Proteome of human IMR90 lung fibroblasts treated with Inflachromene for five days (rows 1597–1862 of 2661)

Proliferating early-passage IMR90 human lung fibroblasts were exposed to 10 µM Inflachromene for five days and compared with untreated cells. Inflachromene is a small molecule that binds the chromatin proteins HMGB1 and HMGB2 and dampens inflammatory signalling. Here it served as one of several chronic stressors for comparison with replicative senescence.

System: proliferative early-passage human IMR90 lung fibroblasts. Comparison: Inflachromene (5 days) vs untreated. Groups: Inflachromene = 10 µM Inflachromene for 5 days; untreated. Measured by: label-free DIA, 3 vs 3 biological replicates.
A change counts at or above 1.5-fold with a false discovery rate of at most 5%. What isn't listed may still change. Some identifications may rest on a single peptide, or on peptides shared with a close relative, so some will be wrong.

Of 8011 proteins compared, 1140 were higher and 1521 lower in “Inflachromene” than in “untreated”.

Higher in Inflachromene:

| gene | protein name | factor | consistent replicates |
| --- | --- | --- | --- |
| TMEM161B | Transmembrane protein 161B | 1.7-fold | 3/3 |
| SURF1 | Surfeit locus protein 1 | 1.7-fold | 3/3 |
| SLC25A38 | Mitochondrial glycine transporter | 1.7-fold | 3/3 |
| BLOC1S3 | Biogenesis of lysosome-related organelles complex 1 subunit 3 | 1.7-fold | 3/3 |
| COX14 | Cytochrome c oxidase assembly protein COX14 | 1.7-fold | 3/3 |
| CAV1 | Caveolin-1 | 1.7-fold | 3/3 |
| RECK | Reversion-inducing cysteine-rich protein with Kazal motifs | 1.7-fold | 3/3 |
| UBE2M | NEDD8-conjugating enzyme Ubc12 | 1.7-fold | 3/3 |
| ACBD6 | Acyl-CoA-binding domain-containing protein 6 | 1.7-fold | 3/3 |
| MTFR1L | Mitochondrial fission regulator 1-like | 1.7-fold | 3/3 |
| S100A10 | Protein S100-A10 | 1.7-fold | 3/3 |
| EEF1D | Elongation factor 1-delta | 1.7-fold | 3/3 |
| MTPN | Myotrophin | 1.7-fold | 3/3 |
| MIF | Macrophage migration inhibitory factor | 1.7-fold | 3/3 |
| SUGCT | Succinyl-CoA:glutarate CoA-transferase | 1.7-fold | 3/3 |
| TCTN1 | Tectonic-1 | 1.7-fold | 3/3 |
| SCO2 | Protein SCO2 homolog, mitochondrial | 1.7-fold | 3/3 |
| REXO2 | Oligoribonuclease, mitochondrial | 1.7-fold | 3/3 |
| C12orf57 | Protein C10 | 1.7-fold | 3/3 |
| MICOS13 | MICOS complex subunit MIC13 | 1.7-fold | 3/3 |
| TRIM38 | E3 ubiquitin-protein ligase TRIM38 | 1.7-fold | 3/3 |
| CMPK1 | UMP-CMP kinase | 1.7-fold | 3/3 |
| PTMS | Parathymosin | 1.7-fold | 3/3 |
| CARD16 | Caspase recruitment domain-containing protein 16 | 1.7-fold | 3/3 |
| ETHE1 | Persulfide dioxygenase ETHE1, mitochondrial | 1.7-fold | 3/3 |
| SFXN3 | Sideroflexin-3 | 1.7-fold | 3/3 |
| MRPL41 | Large ribosomal subunit protein mL41 | 1.7-fold | 3/3 |
| RRN3 | RNA polymerase I-specific transcription initiation factor RRN3 | 1.7-fold | 3/3 |
| TUSC1 | Tumor suppressor candidate gene 1 protein | 1.7-fold | 3/3 |
| STX18 | Syntaxin-18 | 1.7-fold | 3/3 |
| BRCC3 | Lys-63-specific deubiquitinase BRCC36 | 1.7-fold | 3/3 |
| LRPAP1 | Alpha-2-macroglobulin receptor-associated protein | 1.7-fold | 3/3 |
| SNF8 | Vacuolar-sorting protein SNF8 | 1.7-fold | 3/3 |
| TUT7 | Terminal uridylyltransferase 7 | 1.7-fold | 3/3 |
| PSTPIP2 | Proline-serine-threonine phosphatase-interacting protein 2 | 1.7-fold | 3/3 |
| GMFB | Glia maturation factor beta | 1.7-fold | 3/3 |
| SLC12A6 | Solute carrier family 12 member 6 | 1.7-fold | 3/3 |
| TXNRD2 | Thioredoxin reductase 2, mitochondrial | 1.7-fold | 3/3 |
| ABHD4 | (Lyso)-N-acylphosphatidylethanolamine lipase | 1.7-fold | 3/3 |
| UQCR10 | Cytochrome b-c1 complex subunit 9 | 1.7-fold | 3/3 |
| TTC9C | Tetratricopeptide repeat protein 9C | 1.7-fold | 3/3 |
| MEST | Mesoderm-specific transcript homolog protein | 1.7-fold | 3/3 |
| POGLUT1 | Protein O-glucosyltransferase 1 | 1.7-fold | 3/3 |
| NAAA | N-acylethanolamine-hydrolyzing acid amidase | 1.7-fold | 3/3 |
| PGLS | 6-phosphogluconolactonase | 1.7-fold | 3/3 |
| TOMM5 | Mitochondrial import receptor subunit TOM5 homolog | 1.7-fold | 3/3 |
| UQCRQ | Cytochrome b-c1 complex subunit 8 | 1.7-fold | 3/3 |
| PSG4 | Pregnancy-specific beta-1-glycoprotein 4 | 1.7-fold | 3/3 |
| MYDGF | Myeloid-derived growth factor | 1.7-fold | 3/3 |
| MGARP | Protein MGARP | 1.7-fold | 3/3 |
| GPX4 | Phospholipid hydroperoxide glutathione peroxidase GPX4 | 1.7-fold | 3/3 |
| TNFAIP8 | Tumor necrosis factor alpha-induced protein 8 | 1.7-fold | 3/3 |
| ATP6AP2 | Renin receptor | 1.7-fold | 3/3 |
| FCHSD1 | F-BAR and double SH3 domains protein 1 | 1.7-fold | 3/3 |
| CAPNS1 | Calpain small subunit 1 | 1.7-fold | 3/3 |
| ATP6AP1 | V-type proton ATPase subunit S1 | 1.7-fold | 3/3 |
| TM2D3 | TM2 domain-containing protein 3 | 1.7-fold | 3/3 |
| CRK | Adapter molecule crk | 1.7-fold | 3/3 |
| NDRG1 | Protein NDRG1 | 1.7-fold | 3/3 |
| HEBP2 | Heme-binding protein 2 | 1.7-fold | 3/3 |
| SSH3 | Protein phosphatase Slingshot homolog 3 | 1.7-fold | 3/3 |
| DNAJC16 | DnaJ homolog subfamily C member 16 | 1.7-fold | 3/3 |
| NSF | Vesicle-fusing ATPase | 1.7-fold | 3/3 |
| NNMT | Nicotinamide N-methyltransferase | 1.7-fold | 3/3 |
| DAD1 | Dolichyl-diphosphooligosaccharide--protein glycosyltransferase subunit DAD1 | 1.7-fold | 3/3 |
| COMMD5 | COMM domain-containing protein 5 | 1.7-fold | 3/3 |
| IER3IP1 | Immediate early response 3-interacting protein 1 | 1.7-fold | 3/3 |
| DNPEP | Aspartyl aminopeptidase | 1.7-fold | 3/3 |
| RHBDD1 | Rhomboid-related protein 4 | 1.7-fold | 3/3 |
| ATAD1 | Outer mitochondrial transmembrane helix translocase | 1.7-fold | 3/3 |
| KCTD21 | BTB/POZ domain-containing protein KCTD21 | 1.7-fold | 3/3 |
| GNPDA2 | Glucosamine-6-phosphate deaminase 2 | 1.7-fold | 3/3 |
| ADPRS | ADP-ribosylhydrolase ARH3 | 1.7-fold | 3/3 |
| ARPC3 | Actin-related protein 2/3 complex subunit 3 | 1.7-fold | 3/3 |
| FAM89B | Leucine repeat adapter protein 25 | 1.7-fold | 3/3 |
| LMF1 | Lipase maturation factor 1 | 1.7-fold | 3/3 |
| APOO | MICOS complex subunit MIC26 | 1.7-fold | 3/3 |
| ERLEC1 | Endoplasmic reticulum lectin 1 | 1.7-fold | 3/3 |
| CLCC1 | Chloride channel CLIC-like protein 1 | 1.7-fold | 3/3 |
| YAE1 | Protein YAE1 homolog | 1.7-fold | 3/3 |
| RRP8 | Ribosomal RNA-processing protein 8 | 1.7-fold | 3/3 |
| UBE2K | Ubiquitin-conjugating enzyme E2 K | 1.6-fold | 3/3 |
| ALDH2 | Aldehyde dehydrogenase, mitochondrial | 1.6-fold | 3/3 |
| BORCS6 | BLOC-1-related complex subunit 6 | 1.6-fold | 3/3 |
| LXN | Latexin | 1.6-fold | 3/3 |
| NAXD | ATP-dependent (S)-NAD(P)H-hydrate dehydratase | 1.6-fold | 3/3 |
| TP53RK | EKC/KEOPS complex subunit TP53RK | 1.6-fold | 3/3 |
| PPIL1 | Peptidyl-prolyl cis-trans isomerase-like 1 | 1.6-fold | 3/3 |
| MECP2 | Methyl-CpG-binding protein 2 | 1.6-fold | 3/3 |
| BAG2 | BAG family molecular chaperone regulator 2 | 1.6-fold | 3/3 |
| SEPHS2 | Selenide, water dikinase 2 | 1.6-fold | 3/3 |
| OGFOD2 | 2-oxoglutarate and iron-dependent oxygenase domain-containing protein 2 | 1.6-fold | 3/3 |
| FAHD1 | Oxaloacetate tautomerase FAHD1, mitochondrial | 1.6-fold | 3/3 |
| JARID2 | Protein Jumonji | 1.6-fold | 3/3 |
| PAPPA | Pappalysin-1 | 1.6-fold | 3/3 |
| PPA2 | Inorganic pyrophosphatase 2, mitochondrial | 1.6-fold | 3/3 |
| SENP8 | Sentrin-specific protease 8 | 1.6-fold | 3/3 |
| SCAMP3 | Secretory carrier-associated membrane protein 3 | 1.6-fold | 3/3 |
| TIMM22 | Mitochondrial import inner membrane translocase subunit Tim22 | 1.6-fold | 3/3 |
| PDRG1 | p53 and DNA damage-regulated protein 1 | 1.6-fold | 3/3 |
| WASF3 | Actin-binding protein WASF3 | 1.6-fold | 3/3 |
| CPEB4 | Cytoplasmic polyadenylation element-binding protein 4 | 1.6-fold | 3/3 |
| RILPL1 | RILP-like protein 1 | 1.6-fold | 3/3 |
| AUP1 | Lipid droplet-regulating VLDL assembly factor AUP1 | 1.6-fold | 3/3 |
| PITPNM2 | Membrane-associated phosphatidylinositol transfer protein 2 | 1.6-fold | 3/3 |
| NHP2 | H/ACA ribonucleoprotein complex subunit 2 | 1.6-fold | 3/3 |
| AK6 | Adenylate kinase isoenzyme 6 | 1.6-fold | 3/3 |
| HM13 | Signal peptide peptidase | 1.6-fold | 3/3 |
| MEMO1 | Protein MEMO1 | 1.6-fold | 3/3 |
| CAB39L | Calcium-binding protein 39-like | 1.6-fold | 3/3 |
| FNTA | Protein farnesyltransferase/geranylgeranyltransferase type-1 subunit alpha | 1.6-fold | 3/3 |
| STARD7 | StAR-related lipid transfer protein 7, mitochondrial | 1.6-fold | 3/3 |
| CHMP2A | Charged multivesicular body protein 2a | 1.6-fold | 3/3 |
| TMEM63B | Mechanosensitive cation channel TMEM63B | 1.6-fold | 3/3 |
| SLC33A1 | Acetyl-coenzyme A transporter 1 | 1.6-fold | 3/3 |
| PRKRA | Interferon-inducible double-stranded RNA-dependent protein kinase activator A | 1.6-fold | 3/3 |
| PNPLA2 | Patatin-like phospholipase domain-containing protein 2 | 1.6-fold | 3/3 |
| FUNDC2 | FUN14 domain-containing protein 2 | 1.6-fold | 3/3 |
| MRPL17 | Large ribosomal subunit protein bL17m | 1.6-fold | 3/3 |
| FAM3A | Protein FAM3A | 1.6-fold | 3/3 |
| SNAPIN | SNARE-associated protein Snapin | 1.6-fold | 3/3 |
| CHMP5 | Charged multivesicular body protein 5 | 1.6-fold | 3/3 |
| SLC35E2B | Solute carrier family 35 member E2B | 1.6-fold | 3/3 |
| MED22 | Mediator of RNA polymerase II transcription subunit 22 | 1.6-fold | 3/3 |
| TMX3 | Protein disulfide-isomerase TMX3 | 1.6-fold | 3/3 |
| ASAH1 | Acid ceramidase | 1.6-fold | 3/3 |
| PANK2 | Pantothenate kinase 2, mitochondrial | 1.6-fold | 3/3 |
| NOL3 | Nucleolar protein 3 | 1.6-fold | 3/3 |
| YWHAG | 14-3-3 protein gamma | 1.6-fold | 3/3 |
| ABCC3 | ATP-binding cassette sub-family C member 3 | 1.6-fold | 3/3 |
| NEGR1 | Neuronal growth regulator 1 | 1.6-fold | 3/3 |
| SQSTM1 | Sequestosome-1 | 1.6-fold | 3/3 |
| PPP2CB | Serine/threonine-protein phosphatase 2A catalytic subunit beta isoform | 1.6-fold | 3/3 |

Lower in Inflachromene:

| gene name | description | factor | consistent replicates |
| --- | --- | --- | --- |
| SLC7A1 | High affinity cationic amino acid transporter 1 | 1.9-fold | 3/3 |
| QSOX2 | Sulfhydryl oxidase 2 | 1.9-fold | 3/3 |
| TICAM2 | TIR domain-containing adapter molecule 2 | 1.9-fold | 3/3 |
| TEAD3 | Transcriptional enhancer factor TEF-5 | 1.9-fold | 3/3 |
| PHF14 | PHD finger protein 14 | 1.9-fold | 3/3 |
| ANAPC7 | Anaphase-promoting complex subunit 7 | 1.9-fold | 3/3 |
| DLG3 | Disks large homolog 3 | 1.9-fold | 3/3 |
| RASSF1 | Ras association domain-containing protein 1 | 1.9-fold | 3/3 |
| NRF1 | Nuclear respiratory factor 1 | 1.9-fold | 3/3 |
| DDX5 | Probable ATP-dependent RNA helicase DDX5 | 1.9-fold | 3/3 |
| ZKSCAN8 | Zinc finger protein with KRAB and SCAN domains 8 | 1.9-fold | 3/3 |
| GTF2H4 | General transcription factor IIH subunit 4 | 1.9-fold | 3/3 |
| RAD51C | DNA repair protein RAD51 homolog 3 | 1.9-fold | 2/2 |
| ZNF574 | Zinc finger protein 574 | 1.9-fold | 3/3 |
| EHMT2 | Histone-lysine N-methyltransferase EHMT2 | 1.9-fold | 3/3 |
| B4GAT1 | Beta-1,4-glucuronyltransferase 1 | 1.9-fold | 3/3 |
| TNFRSF1A | Tumor necrosis factor receptor superfamily member 1A | 1.9-fold | 3/3 |
| PI15 | Peptidase inhibitor 15 | 1.9-fold | 2/2 |
| FSD1 | Fibronectin type III and SPRY domain-containing protein 1 | 1.9-fold | 3/3 |
| CDK5RAP2 | CDK5 regulatory subunit-associated protein 2 | 1.9-fold | 3/3 |
| ZC3H11A | Zinc finger CCCH domain-containing protein 11A | 1.9-fold | 3/3 |
| MREG | Melanoregulin | 1.9-fold | 3/3 |
| TNFAIP3 | Tumor necrosis factor alpha-induced protein 3 | 1.9-fold | 2/2 |
| P2RX4 | P2X purinoceptor 4 | 1.9-fold | 3/3 |
| THBS1 | Thrombospondin-1 | 1.9-fold | 3/3 |
| TSHZ3 | Teashirt homolog 3 | 1.9-fold | 3/3 |
| SGMS1 | Phosphatidylcholine:ceramide cholinephosphotransferase 1 | 1.9-fold | 3/3 |
| LAMA2 | Laminin subunit alpha-2 | 1.9-fold | 3/3 |
| MRE11 | Double-strand break repair protein MRE11 | 1.9-fold | 3/3 |
| MMP1 | Interstitial collagenase | 1.9-fold | 3/3 |
| KDM2A | Lysine-specific demethylase 2A | 1.9-fold | 3/3 |
| CD109 | CD109 antigen | 1.9-fold | 3/3 |
| CDK16 | Cyclin-dependent kinase 16 | 1.9-fold | 3/3 |
| CCP110 | Centriolar coiled-coil protein of 110 kDa | 1.9-fold | 2/2 |
| NBN | Nibrin | 1.9-fold | 3/3 |
| GTF3C2 | General transcription factor 3C polypeptide 2 | 1.9-fold | 3/3 |
| ANTXR2 | Anthrax toxin receptor 2 | 1.9-fold | 3/3 |
| ATP11A | Phospholipid-transporting ATPase IH | 1.9-fold | 3/3 |
| PPP4R3B | Serine/threonine-protein phosphatase 4 regulatory subunit 3B | 1.9-fold | 3/3 |
| CENPB | Major centromere autoantigen B | 1.9-fold | 3/3 |
| MAP3K6 | Mitogen-activated protein kinase kinase kinase 6 | 1.9-fold | 2/2 |
| NCOA6 | Nuclear receptor coactivator 6 | 1.9-fold | 3/3 |
| SLC6A6 | Sodium- and chloride-dependent taurine transporter | 1.9-fold | 3/3 |
| FBXO11 | F-box only protein 11 | 1.9-fold | 3/3 |
| ARSJ | Arylsulfatase J | 1.9-fold | 3/3 |
| ARMCX4 | Armadillo repeat-containing X-linked protein 4 | 1.9-fold | 2/2 |
| NAA40 | N-alpha-acetyltransferase 40 | 1.9-fold | 3/3 |
| RUNX1 | Runt-related transcription factor 1 | 1.9-fold | 3/3 |
| DARS2 | Aspartate--tRNA ligase, mitochondrial | 1.9-fold | 3/3 |
| KANSL2 | KAT8 regulatory NSL complex subunit 2 | 1.9-fold | 3/3 |
| PFAS | Phosphoribosylformylglycinamidine synthase | 1.9-fold | 3/3 |
| KMT2D | Histone-lysine N-methyltransferase 2D | 1.9-fold | 3/3 |
| NSD1 | Histone-lysine N-methyltransferase, H3 lysine-36 specific | 1.9-fold | 2/2 |
| CNN1 | Calponin-1 | 1.9-fold | 3/3 |
| SIN3A | Paired amphipathic helix protein Sin3a | 1.9-fold | 3/3 |
| KMT2A | Histone-lysine N-methyltransferase 2A | 1.9-fold | 3/3 |
| IFNGR1 | Interferon gamma receptor 1 | 1.9-fold | 3/3 |
| LRRC40 | Leucine-rich repeat-containing protein 40 | 1.9-fold | 3/3 |
| KDM1A | Lysine-specific histone demethylase 1A | 1.9-fold | 3/3 |
| FKBP5 | Peptidyl-prolyl cis-trans isomerase FKBP5 | 1.9-fold | 3/3 |
| MGA | MAX gene-associated protein | 1.9-fold | 3/3 |
| PCK2 | Phosphoenolpyruvate carboxykinase [GTP], mitochondrial | 1.9-fold | 3/3 |
| DCN | Decorin | 1.9-fold | 3/3 |
| TMEM231 | Transmembrane protein 231 | 1.9-fold | 3/3 |
| WBP1L | WW domain binding protein 1-like | 1.9-fold | 3/3 |
| PTPRJ | Receptor-type tyrosine-protein phosphatase eta | 1.9-fold | 3/3 |
| TRIM28 | Transcription intermediary factor 1-beta | 1.9-fold | 3/3 |
| TRIM24 | Transcription intermediary factor 1-alpha | 1.9-fold | 3/3 |
| PRDM10 | PR domain zinc finger protein 10 | 1.9-fold | 3/3 |
| BIRC2 | Baculoviral IAP repeat-containing protein 2 | 1.9-fold | 3/3 |
| CDYL | Chromodomain Y-like protein | 1.9-fold | 3/3 |
| EXT1 | Exostosin-1 | 1.9-fold | 3/3 |
| MME | Neprilysin | 1.9-fold | 3/3 |
| ARID5B | AT-rich interactive domain-containing protein 5B | 1.9-fold | 3/3 |
| GABPA | GA-binding protein alpha chain | 1.9-fold | 3/3 |
| PLXND1 | Plexin-D1 | 1.9-fold | 3/3 |
| DUSP11 | RNA/RNP complex-1-interacting phosphatase | 1.9-fold | 3/3 |
| APLF | Aprataxin and PNK-like factor | 1.9-fold | 2/2 |
| OTUD5 | OTU domain-containing protein 5 | 1.9-fold | 3/3 |
| FST | Follistatin | 1.9-fold | 3/3 |
| ARHGEF2 | Rho guanine nucleotide exchange factor 2 | 1.9-fold | 3/3 |
| TAF5 | Transcription initiation factor TFIID subunit 5 | 1.9-fold | 3/3 |
| TLE3 | Transducin-like enhancer protein 3 | 1.9-fold | 3/3 |
| VEZF1 | Vascular endothelial zinc finger 1 | 1.9-fold | 3/3 |
| TTF2 | Transcription termination factor 2 | 1.9-fold | 3/3 |
| WBP4 | WW domain-binding protein 4 | 1.9-fold | 3/3 |
| PHF20L1 | PHD finger protein 20-like protein 1 | 1.9-fold | 3/3 |
| NT5DC2 | 5'-nucleotidase domain-containing protein 2 | 1.9-fold | 3/3 |
| SNIP1 | Smad nuclear-interacting protein 1 | 1.8-fold | 2/2 |
| ORC4 | Origin recognition complex subunit 4 | 1.8-fold | 3/3 |
| POGZ | Pogo transposable element with ZNF domain | 1.8-fold | 3/3 |
| CDC40 | Pre-mRNA-processing factor 17 | 1.8-fold | 3/3 |
| COL12A1 | Collagen alpha-1(XII) chain | 1.8-fold | 3/3 |
| CBX6 | Chromobox protein homolog 6 | 1.8-fold | 3/3 |
| RSBN1 | Lysine-specific demethylase 9 | 1.8-fold | 3/3 |
| HTRA1 | Serine protease HTRA1 | 1.8-fold | 3/3 |
| TRAF2 | TNF receptor-associated factor 2 | 1.8-fold | 3/3 |
| SMARCA5 | SWI/SNF-related matrix-associated actin-dependent regulator of chromatin subfamily A member 5 | 1.8-fold | 3/3 |
| NFIC | Nuclear factor 1 C-type | 1.8-fold | 3/3 |
| NEK4 | Serine/threonine-protein kinase Nek4 | 1.8-fold | 3/3 |
| NAF1 | H/ACA ribonucleoprotein complex non-core subunit NAF1 | 1.8-fold | 3/3 |
| MTA3 | Metastasis-associated protein MTA3 | 1.8-fold | 3/3 |
| NOL4L | Nucleolar protein 4-like | 1.8-fold | 3/3 |
| PRSS12 | Neurotrypsin | 1.8-fold | 3/3 |
| KAT7 | Histone acetyltransferase KAT7 | 1.8-fold | 3/3 |
| IFFO1 | Non-homologous end joining factor IFFO1 | 1.8-fold | 3/3 |
| NR2F6 | Nuclear receptor subfamily 2 group F member 6 | 1.8-fold | 3/3 |
| ISY1 | Pre-mRNA-splicing factor ISY1 homolog | 1.8-fold | 3/3 |
| MIER1 | Mesoderm induction early response protein 1 | 1.8-fold | 3/3 |
| ING5 | Inhibitor of growth protein 5 | 1.8-fold | 2/2 |
| PICK1 | PRKCA-binding protein | 1.8-fold | 3/3 |
| NRM | Nurim | 1.8-fold | 3/3 |
| SPINDOC | Spindlin interactor and repressor of chromatin-binding protein | 1.8-fold | 3/3 |
| FUT8 | Alpha-(1,6)-fucosyltransferase | 1.8-fold | 3/3 |
| HCFC1 | Host cell factor 1 | 1.8-fold | 3/3 |
| USP48 | Ubiquitin carboxyl-terminal hydrolase 48 | 1.8-fold | 3/3 |
| BRD8 | Bromodomain-containing protein 8 | 1.8-fold | 3/3 |
| PHF8 | Histone lysine demethylase PHF8 | 1.8-fold | 3/3 |
| CEP76 | Centrosomal protein of 76 kDa | 1.8-fold | 3/3 |
| PHC3 | Polyhomeotic-like protein 3 | 1.8-fold | 3/3 |
| ROR2 | Tyrosine-protein kinase transmembrane receptor ROR2 | 1.8-fold | 3/3 |
| ARL6IP6 | ADP-ribosylation factor-like protein 6-interacting protein 6 | 1.8-fold | 3/3 |
| RXRA | Retinoic acid receptor RXR-alpha | 1.8-fold | 3/3 |
| GHDC | GH3 domain-containing protein | 1.8-fold | 3/3 |
| LIMS2 | LIM and senescent cell antigen-like-containing domain protein 2 | 1.8-fold | 3/3 |
| NDC1 | Nucleoporin NDC1 | 1.8-fold | 3/3 |
| GTPBP2 | GTP-binding protein 2 | 1.8-fold | 3/3 |
| GTF3C4 | General transcription factor 3C polypeptide 4 | 1.8-fold | 3/3 |
| TBX2 | T-box transcription factor TBX2 | 1.8-fold | 3/3 |
| DUSP10 | Dual specificity protein phosphatase 10 | 1.8-fold | 2/2 |
| CHAMP1 | Chromosome alignment-maintaining phosphoprotein 1 | 1.8-fold | 3/3 |
| PRKCD | Protein kinase C delta type | 1.8-fold | 3/3 |
| TCEAL4 | Transcription elongation factor A protein-like 4 | 1.8-fold | 3/3 |